## ADD2 (Adducin 2) in Macaca mulatta

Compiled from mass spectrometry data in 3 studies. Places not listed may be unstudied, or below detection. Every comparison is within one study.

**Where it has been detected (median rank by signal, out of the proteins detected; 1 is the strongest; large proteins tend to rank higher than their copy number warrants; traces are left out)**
frontal pole	#360 of 6000 (1 study)
superior temporal gyrus	#420 of 6000 (1 study)
hippocampus	#500 of 5800 (1 study)
hypothalamus	#550 of 6100 (1 study)
supramarginal gyrus	#570 of 6200 (1 study)
entorhinal cortex	#390 of 1300 (1 study)
dorsolateral prefrontal cortex	#420 of 1100 (1 study)
primary visual cortex	#580 of 1200 (1 study)
femoral vein	#1700 of 3300 (1 study)
pituitary gland	#4500 of 7200 (1 study)
thymus	#4600 of 6800 (1 study)

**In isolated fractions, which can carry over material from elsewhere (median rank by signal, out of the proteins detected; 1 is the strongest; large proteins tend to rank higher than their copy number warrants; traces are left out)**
prefrontal cortex, heat-stable fraction	#160 of 1200 (1 study)